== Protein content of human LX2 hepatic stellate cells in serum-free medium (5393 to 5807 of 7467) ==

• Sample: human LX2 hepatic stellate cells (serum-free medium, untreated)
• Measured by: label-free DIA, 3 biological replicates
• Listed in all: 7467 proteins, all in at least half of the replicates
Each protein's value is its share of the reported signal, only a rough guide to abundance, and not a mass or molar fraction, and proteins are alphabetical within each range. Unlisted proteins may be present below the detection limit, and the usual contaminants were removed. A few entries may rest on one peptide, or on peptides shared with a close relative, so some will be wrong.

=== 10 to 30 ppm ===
4-aminobutyrate aminotransferase, mitochondrial (ABAT); ATP-binding cassette sub-family B member 10, mitochondrial (ABCB10); Alpha/beta hydrolase domain-containing protein 17A (ABHD17A); Malonate--CoA ligase ACSF3, mitochondrial (ACSF3); Actin-related protein 5 (ACTR5); Actin-related protein 8 (ACTR8); A disintegrin and metalloproteinase with thrombospondin motifs 12 (ADAMTS12); Beta-adducin (ADD2); Aftiphilin (AFTPH); Arf-GAP with GTPase, ANK repeat and PH domain-containing protein 1 (AGAP1); Protein argonaute-1 (AGO1); UDP-N-acetylglucosamine transferase subunit ALG13 (ALG13); UDP-N-acetylglucosamine transferase subunit ALG14 (ALG14); Alpha-ketoglutarate-dependent dioxygenase alkB homolog 4 (ALKBH4); Alpha-methylacyl-CoA racemase (AMACR); Anaphase-promoting complex subunit 10 (ANAPC10); Anaphase-promoting complex subunit 16 (ANAPC16); AP-4 complex subunit epsilon-1 (AP4E1); Amyloid beta precursor protein binding family B member 1 (APBB1); Adenomatous polyposis coli protein (APC); Gamma-secretase subunit APH-1B (APH1B); Apolipoprotein L3 (APOL3); Rho GTPase-activating protein 23 (ARHGAP23); Rho guanine nucleotide exchange factor 26 (ARHGEF26); PRA1 family protein 3 (ARL6IP5).
Damage-control phosphatase ARMT1 (ARMT1); 5-azacytidine-induced protein 2 (AZI2); Beta-1,3-galactosyltransferase 6 (B3GALT6); Beta-1,4-galactosyltransferase 4 (B4GALT4); Beta-1,4-galactosyltransferase 5 (B4GALT5); Beta-1,4-glucuronyltransferase 1 (B4GAT1); Beta-secretase 1 (BACE1); Transcription regulator protein BACH1 (BACH1); BRCA2 and CDKN1A-interacting protein (BCCIP); Cholinesterase (BCHE); Bridge-like lipid transfer protein family member 1 (BLTP1); Bone morphogenetic protein receptor type-2 (BMPR2); Ribosome biogenesis protein BOP1 (BOP1); BLOC-1-related complex subunit 5 (BORCS5); Nucleosome-remodeling factor subunit BPTF (BPTF); Serine/threonine-protein kinase B-raf (BRAF); Bromodomain-containing protein 2 (BRD2); BTB/POZ domain-containing protein 2 (BTBD2); Transcription factor BTF3 homolog 4 (BTF3L4); Ester hydrolase C11orf54 (C11orf54); Bombesin receptor-activated protein C6orf89 (C6orf89); Calcium/calmodulin-dependent protein kinase kinase 1 (CAMKK1); Calpain-15 (CAPN15); Caprin-2 (CAPRIN2); Protein CASC3 (CASC3).
Caspase-6 (CASP6); E3 ubiquitin-protein ligase Hakai (CBLL1); Chromobox protein homolog 8 (CBX8); Thyroid transcription factor 1-associated protein 26 (CCDC59); Coiled-coil domain-containing protein 92 (CCDC92); Cyclin-C (CCNC); Centriolar coiled-coil protein of 110 kDa (CCP110); Codanin-1 (CDAN1); Cell division cycle-associated protein 2 (CDCA2); Cerebellar degeneration-related protein 2 (CDR2); Centrosomal protein of 128 kDa (CEP128); Centrosomal protein of 85 kDa (CEP85); Centrin-3 (CETN3); Cilia- and flagella-associated protein 410 (CFAP410); H(+)/Cl(-) exchange transporter 6 (CLCN6); Protein CLEC16A (CLEC16A); Battenin (CLN3); Cytochrome c oxidase assembly protein COX16 homolog, mitochondrial (COX16); Carboxy-terminal domain RNA polymerase II polypeptide A small phosphatase 1 (CTDSP1); Carboxy-terminal domain RNA polymerase II polypeptide A small phosphatase 2 (CTDSP2); Ubiquitin carboxyl-terminal hydrolase CYLD (CYLD); Cytochrome P450 2S1 (CYP2S1); Cytohesin-1 (CYTH1); Discoidin, CUB and LCCL domain-containing protein 1 (DCBLD1); DCN1-like protein 3 (DCUN1D3).
DCN1-like protein 4 (DCUN1D4); Decreased expression in renal and prostate cancer protein (DERPC); Deoxyhypusine synthase (DHPS); Probable ATP-dependent RNA helicase DHX37 (DHX37); Endoribonuclease Dicer (DICER1); Dystrophin (DMD); Dynein axonemal assembly factor 10 (DNAAF10); DnaJ homolog subfamily C member 17 (DNAJC17); tRNA-uridine aminocarboxypropyltransferase 2 (DTWD2); Ephrin-B3 (EFNB3); EH domain-containing protein 3 (EHD3); Histone-lysine N-methyltransferase EHMT1 (EHMT1); Very long chain fatty acid elongase 2 (ELOVL2); ER membrane protein complex subunit 3 (EMC3); E1A-binding protein p400 (EP400); Ephrin type-B receptor 1 (EPHB1); General transcription and DNA repair factor IIH helicase subunit XPD (ERCC2); DNA excision repair protein ERCC-5 (ERCC5); N-acetyltransferase ESCO2 (ESCO2); Splicing factor ESS-2 homolog (ESS2); Protein FAM107B (FAM107B); Serine protease FAM111B (FAM111B); Protein FAM234A (FAM234A); Protein FAM3A (FAM3A); Protein FAM76A (FAM76A).
Protein FAM76B (FAM76B); Fibulin-2 (FBLN2); F-box/LRR-repeat protein 17 (FBXL17); F-box/LRR-repeat protein 2 (FBXL2); F-box/LRR-repeat protein 6 (FBXL6); F-box only protein 30 (FBXO30); F-box only protein 5 (FBXO5); F-box/WD repeat-containing protein 11 (FBXW11); F-BAR and double SH3 domains protein 1 (FCHSD1); Tyrosine-protein kinase Fer (FER); Fer-1-like protein 6 (FER1L6); FGFR1 oncogene partner 2 (FGFR1OP2); FAD synthase (FLAD1); Forkhead box protein P4 (FOXP4); tRNA (cytidine(32)/guanosine(34)-2'-O)-methyltransferase (FTSJ1); GAS2-like protein 1 (GAS2L1); Growth arrest-specific protein 6 (GAS6); Gametogenetin-binding protein 2 (GGNBP2); mRNA export factor GLE1 (GLE1); Guanine nucleotide-binding protein subunit alpha-14 (GNA14); Dihydroxyacetone phosphate acyltransferase (GNPAT); G patch domain-containing protein 4 (GPATCH4); Glutathione S-transferase C-terminal domain-containing protein (GSTCD); Transcription initiation factor IIA subunit 1 (GTF2A1); GTP-binding protein 2 (GTPBP2).
HAUS augmin-like complex subunit 2 (HAUS2); HAUS augmin-like complex subunit 4 (HAUS4); Homocysteine-responsive endoplasmic reticulum-resident ubiquitin-like domain member 1 protein (HERPUD1); High mobility group nucleosome-binding domain-containing protein 3 (HMGN3); BLOC-2 complex member HPS6 (HPS6); Hsp70-binding protein 1 (HSPBP1); Basement membrane-specific heparan sulfate proteoglycan core protein (HSPG2); Intraflagellar transport protein 70A (IFT70A); Intraflagellar transport protein 74 homolog (IFT74); Intraflagellar transport protein 81 homolog (IFT81); Type II inositol 1,4,5-trisphosphate 5-phosphatase (INPP5B); Inositol hexakisphosphate kinase 1 (IP6K1); Interferon regulatory factor 2 (IRF2); Iron-sulfur cluster assembly 2 homolog, mitochondrial (ISCA2); T-cell immunomodulatory protein (ITFG1); Protein jagged-1 (JAG1); Tyrosine-protein kinase JAK2 (JAK2); Junctional adhesion molecule B (JAM2); Histone acetyltransferase KAT7 (KAT7); Voltage-gated potassium channel subunit beta-2 (KCNAB2); Lysine-specific demethylase 4B (KDM4B); Kelch-like protein 11 (KLHL11); Histone-lysine N-methyltransferase 2A (KMT2A); Laminin subunit alpha-4 (LAMA4); La-related protein 6 (LARP6).
Lipid droplet-associated hydrolase (LDAH); Leukocyte receptor cluster member 8 (LENG8); Lon protease homolog 2, peroxisomal (LONP2); Phosphatidate phosphatase LPIN2 (LPIN2); Low-density lipoprotein receptor-related protein 8 (LRP8); Leucine-rich repeat-containing protein 1 (LRRC1); Leucine-rich repeat-containing protein 17 (LRRC17); Leucine-rich repeat-containing protein 42 (LRRC42); Volume-regulated anion channel subunit LRRC8C (LRRC8C); Volume-regulated anion channel subunit LRRC8D (LRRC8D); Volume-regulated anion channel subunit LRRC8E (LRRC8E); Luc7-like protein 3 (LUC7L3); Ly6/PLAUR domain-containing protein 1 (LYPD1); Protein LZIC (LZIC); Glycoprotein endo-alpha-1,2-mannosidase (MANEA); Mitogen-activated protein kinase kinase kinase 2 (MAP3K2); Mitogen-activated protein kinase kinase kinase 3 (MAP3K3); Mitogen-activated protein kinase kinase kinase kinase 3 (MAP4K3); Microtubule-associated protein RP/EB family member 3 (MAPRE3); Meiosis regulator and mRNA stability factor 1 (MARF1); Serine/threonine-protein kinase MARK1 (MARK1); MyoD family inhibitor domain-containing protein (MDFIC); Mediator of RNA polymerase II transcription subunit 25 (MED25); Mediator of RNA polymerase II transcription subunit 30 (MED30); Myocyte-specific enhancer factor 2A (MEF2A).
Homeobox protein Meis1 (MEIS1); Hepatocyte growth factor receptor (MET); E3 ubiquitin-protein ligase MIB1 (MIB1); Mitotic deacetylase-associated SANT domain protein (MIDEAS); Protein MIS12 homolog (MIS12); MIT domain-containing protein 1 (MITD1); MAP kinase-interacting serine/threonine-protein kinase 1 (MKNK1); Max-binding protein MNT (MNT); U3 small nucleolar ribonucleoprotein protein MPP10 (MPHOSPH10); Large ribosomal subunit protein bL33m (MRPL33); Small ribosomal subunit protein mS33 (MRPS33); RNA-binding protein Musashi homolog 2 (MSI2); Male-specific lethal 1 homolog (MSL1); Cytochrome c oxidase subunit 3 (MT-CO3); NADH-ubiquinone oxidoreductase chain 5 (MT-ND5); Myotubularin-related protein 9 (MTMR9); Myotrophin (MTPN); Mitochondrial transcription rescue factor 1 (MTRES1); Peptide chain release factor 1-like, mitochondrial (MTRF1L); Multivesicular body subunit 12A (MVB12A); Myc target protein 1 (MYCT1); N-alpha-acetyltransferase 30 (NAA30); N-alpha-acetyltransferase 38, NatC auxiliary subunit (NAA38); N-acylneuraminate-9-phosphatase (NANP); Neuron navigator 2 (NAV2).
NADPH-dependent diflavin oxidoreductase 1 (NDOR1); Enhancer of filamentation 1 (NEDD9); Neuralized-like protein 4 (NEURL4); Nuclear factor of activated T-cells 5 (NFAT5); NIF3-like protein 1 (NIF3L1); Ribosome biogenesis protein NOP53 (NOP53); ADP-ribose pyrophosphatase, mitochondrial (NUDT9); Nucleoporin Nup43 (NUP43); 2'-5'-oligoadenylate synthase 2 (OAS2); Oxysterol-binding protein-related protein 10 (OSBPL10); Oxysterol-binding protein-related protein 6 (OSBPL6); Oncostatin-M-specific receptor subunit beta (OSMR); OTU domain-containing protein 5 (OTUD5); 3-oxoacyl-[acyl-carrier-protein] synthase, mitochondrial (OXSM); Paralemmin-1 (PALM); Protein mono-ADP-ribosyltransferase PARP12 (PARP12); Pre-B-cell leukemia transcription factor 1 (PBX1); Prenylcysteine oxidase 1-like (PCYOX1L); Protein RRP5 homolog (PDCD11); Phosducin-like protein (PDCL); cGMP-dependent 3',5'-cyclic phosphodiesterase (PDE2A); All trans-polyprenyl-diphosphate synthase PDSS2 (PDSS2); Peroxisomal targeting signal 1 receptor (PEX5); PHD finger protein 10 (PHF10); PHD finger protein 3 (PHF3).
E3 SUMO-protein ligase PIAS4 (PIAS4); Phosphatidylinositol 4-phosphate 5-kinase type-1 gamma (PIP5K1C); Pirin (PIR); Phosphatidylserine decarboxylase proenzyme, mitochondrial (PISD); Pleckstrin homology domain-containing family F member 1 (PLEKHF1); DNA-directed RNA polymerase III subunit RPC2 (POLR3B); DNA-directed RNA polymerase, mitochondrial (POLRMT); Protein O-mannosyl-transferase 1 (POMT1); Protein phosphatase 1 regulatory subunit 12B (PPP1R12B); Serine/threonine-protein phosphatase 2A regulatory subunit B'' subunit alpha (PPP2R3A); Serine/threonine-protein phosphatase 2A 56 kDa regulatory subunit alpha isoform (PPP2R5A); Prolyl endopeptidase-like (PREPL); Protein kinase C iota type (PRKCI); Protein arginine N-methyltransferase 9 (PRMT9); Proteasome subunit beta type-3 (PSMB3); Homologous-pairing protein 2 homolog (PSMC3IP); Phosphatidylglycerophosphatase and protein-tyrosine phosphatase 1 (PTPMT1); Receptor-type tyrosine-protein phosphatase eta (PTPRJ); Ras-related protein Rab-7L1 (RAB29); Prenylated Rab acceptor protein 1 (RABAC1); Ras-related C3 botulinum toxin substrate 3 (RAC3); DNA repair and recombination protein RAD54B (RAD54B); RalA-binding protein 1 (RALBP1); Ras-related protein Rap-1A (RAP1A); Ras GTPase-activating protein 4B (RASA4B).
RB1-inducible coiled-coil protein 1 (RB1CC1); E3 ubiquitin-protein ligase RBBP6 (RBBP6); DNA endonuclease RBBP8 (RBBP8); Ribosomal biogenesis factor (RBIS); RNA-binding protein 4B (RBM4B); RNA-binding protein 5 (RBM5); RNA-binding protein 6 (RBM6); Beta-1,3-N-acetylglucosaminyltransferase radical fringe (RFNG); Man(5)GlcNAc(2)-PP-dolichol translocation protein RFT1 (RFT1); Ral guanine nucleotide dissociation stimulator-like 2 (RGL2); Antiviral innate immune response receptor RIG-I (RIGI); Ribosomal oxygenase 2 (RIOX2); Required for meiotic nuclear division protein 1 homolog (RMND1); E3 ubiquitin-protein transferase RMND5A (RMND5A); E3 ubiquitin-protein ligase RNF31 (RNF31); Roundabout homolog 1 (ROBO1); Ribosomal protein S6 kinase beta-1 (RPS6KB1); Ribosomal RNA-processing protein 7 homolog A (RRP7A); Radical S-adenosyl methionine domain-containing protein 1, mitochondrial (RSAD1); Protein RUFY3 (RUFY3); Sterile alpha motif domain-containing protein 1 (SAMD1); Protein Smaug homolog 2 (SAMD4B); Store-operated calcium entry-associated regulatory factor (SARAF); Spindle assembly abnormal protein 6 homolog (SASS6); Stearoyl-CoA desaturase (SCD).
Sodium channel and clathrin linker 1 (SCLT1); Sex comb on midleg-like protein 2 (SCML2); Succinate dehydrogenase assembly factor 1, mitochondrial (SDHAF1); Protein transport protein Sec61 subunit alpha isoform 2 (SEC61A2); Sentrin-specific protease 1 (SENP1); Epsilon-sarcoglycan (SGCE); SAGA-associated factor 29 (SGF29); NAD-dependent protein deacetylase sirtuin-3, mitochondrial (SIRT3); Superkiller complex protein 8 (SKIC8); Mitochondrial ornithine transporter 1 (SLC25A15); Solute carrier family 2, facilitated glucose transporter member 3 (SLC2A3); Proton-coupled zinc antiporter SLC30A5 (SLC30A5); Sodium-coupled neutral amino acid symporter 2 (SLC38A2); Sodium-dependent multivitamin transporter (SLC5A6); Solute carrier family 66 member 2 (SLC66A2); Slit homolog 2 protein (SLIT2); Pre-mRNA-splicing factor SLU7 (SLU7); SWI/SNF-related matrix-associated actin-dependent regulator of chromatin subfamily D member 3 (SMARCD3); Nonsense-mediated mRNA decay factor SMG5 (SMG5); Small integral membrane protein 10-like protein 1 (SMIM10L1); Sphingomyelin phosphodiesterase 2 (SMPD2); SNF-related serine/threonine-protein kinase (SNRK); Putative small nuclear ribonucleoprotein G-like protein 15 (SNRPGP15); Sorting nexin-21 (SNX21); Spermatogenesis-associated serine-rich protein 2 (SPATS2).
Cytospin-B (SPECC1); 28S rRNA (uridine-N(3))-methyltransferase (SPOUT1); Protein sprouty homolog 4 (SPRY4); Serine racemase (SRR); Serine/arginine-rich splicing factor 11 (SRSF11); FACT complex subunit SSRP1 (SSRP1); StAR-related lipid transfer protein 3 (STARD3); STING ER exit protein (STEEP1); Stathmin-3 (STMN3); Stonin-1 (STON1); Syntaxin-16 (STX16); Transforming acidic coiled-coil-containing protein 2 (TACC2); Transcriptional adapter 3 (TADA3); Serine/threonine-protein kinase TAO2 (TAOK2); Tax1-binding protein 3 (TAX1BP3); Tubulin-specific chaperone cofactor E-like protein (TBCEL); TBC domain-containing protein kinase-like protein (TBCK); TATA-box-binding protein (TBP); Transcription elongation factor A protein-like 1 (TCEAL1); T-complex protein 11-like protein 1 (TCP11L1); Tyrosyl-DNA phosphodiesterase 2 (TDP2); TGF-beta receptor type-2 (TGFBR2); Transforming growth factor-beta receptor-associated protein 1 (TGFBRAP1); THO complex subunit 6 (THOC6); tRNA (guanine(6)-N(2))-methyltransferase THUMP3 (THUMPD3).
Transmembrane 4 L6 family member 1 (TM4SF1); Transmembrane emp24 domain-containing protein 3 (TMED3); Transmembrane emp24 domain-containing protein 5 (TMED5); Transmembrane protein 101 (TMEM101); Transmembrane protein 168 (TMEM168); Transmembrane protein 201 (TMEM201); Transmembrane protein 243 (TMEM243); Transmembrane protein 248 (TMEM248); Transmembrane protein 254 (TMEM254); Thymosin beta-15A (TMSB15A); Thiol S-methyltransferase TMT1A (TMT1A); Thiol S-methyltransferase TMT1B (TMT1B); Tenascin (TNC); TOM1-like protein 1 (TOM1L1); Mitochondrial import receptor subunit TOM40B (TOMM40L); Torsin-3A (TOR3A); Trafficking protein particle complex subunit 9 (TRAPPC9); Tripartite motif-containing protein 14 (TRIM14); E3 ubiquitin-protein ligase TRIM22 (TRIM22); E3 ubiquitin-protein ligase TRIM32 (TRIM32); Tripartite motif-containing protein 59 (TRIM59); tRNA (guanine(27)-N(2))-dimethyltransferase (TRMT1L); tRNA (adenine(58)-N(1))-methyltransferase, mitochondrial (TRMT61B); Mitochondrial tRNA-specific 2-thiouridylase 1 (TRMU); tRNA-splicing endonuclease subunit Sen54 (TSEN54).
Tetratricopeptide repeat protein 17 (TTC17); Tetratricopeptide repeat protein 7A (TTC7A); Alpha-tocopherol transfer protein-like (TTPAL); Gamma-tubulin complex component 6 (TUBGCP6); Terminal uridylyltransferase 4 (TUT4); Non-receptor tyrosine-protein kinase TYK2 (TYK2); Ubiquitin-conjugating enzyme E2 H (UBE2H); Ubiquitin-conjugating enzyme E2 Q1 (UBE2Q1); UDP-glucose:glycoprotein glucosyltransferase 2 (UGGT2); Putative E3 ubiquitin-protein ligase UNKL (UNKL); U3 small nucleolar RNA-associated protein 14 homolog A (UTP14A); Protein UXT (UXT); Vascular endothelial zinc finger 1 (VEZF1); Vacuolar protein sorting-associated protein 37A (VPS37A); Actin-binding protein WASF3 (WASF3); tRNA (guanine-N(7)-)-methyltransferase non-catalytic subunit WDR4 (WDR4); WD repeat-containing protein 41 (WDR41); WD repeat-containing protein 43 (WDR43); WD repeat-containing protein 74 (WDR74); WD repeat-containing protein 76 (WDR76); WD repeat domain phosphoinositide-interacting protein 1 (WIPI1); Protein Wnt-5a (WNT5A); DNA repair protein XRCC3 (XRCC3); Synaptobrevin homolog YKT6 (YKT6); Zinc finger C2HC domain-containing protein 1A (ZC2HC1A).
Zinc finger CCHC domain-containing protein 24 (ZCCHC24); Palmitoyltransferase ZDHHC7 (ZDHHC7); E3 ubiquitin-protein ligase ZFP91 (ZFP91); Zinc finger matrin-type protein 2 (ZMAT2); Zinc finger MIZ domain-containing protein 2 (ZMIZ2); Zinc finger protein 346 (ZNF346); Zinc finger protein 629 (ZNF629); Protein zwilch homolog (ZWILCH); Zinc finger ZZ-type and EF-hand domain-containing protein 1 (ZZEF1); ZZ-type zinc finger-containing protein 3 (ZZZ3).

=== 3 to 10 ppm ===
Serine/threonine-protein phosphatase 6 regulatory ankyrin repeat subunit C (ANKRD52); Rho GTPase-activating protein 11A (ARHGAP11A); BRD4-interacting chromatin-remodeling complex-associated protein (BICRA); N-chimaerin (CHN1); Calsyntenin-1 (CLSTN1); Clathrin heavy chain 2 (CLTCL1); CWF19-like protein 2 (CWF19L2); Cytochrome b5 reductase 4 (CYB5R4); DENN domain-containing protein 5B (DENND5B); Forkhead box protein F1 (FOXF1); Ganglioside-induced differentiation-associated protein 2 (GDAP2); E3 ubiquitin-protein ligase HACE1 (HACE1); Homeobox protein Hox-B6 (HOXB6); Insulin receptor (INSR); Kinesin-like protein KIF20B (KIF20B); RNA polymerase-associated protein LEO1 (LEO1); Large ribosomal subunit protein uL14m (MRPL14); RNA-binding protein NOB1 (NOB1); Peroxisomal membrane protein PEX13 (PEX13).
Receptor expression-enhancing protein 1 (REEP1); E3 ubiquitin-protein ligase RNF126 (RNF126); Scaffold attachment factor B1 (SAFB); Histone-lysine N-methyltransferase SETMAR (SETMAR); Alpha-globin transcription factor CP2 (TFCP2); Transmembrane protein 131 (TMEM131); Tetratricopeptide repeat protein 21B (TTC21B); Ubiquitin-conjugating enzyme E2 J2 (UBE2J2); Cytochrome b-c1 complex subunit 6-like, mitochondrial (UQCRHL); Vacuolar protein sorting-associated protein 53 homolog (VPS53); YY1-associated factor 2 (YAF2).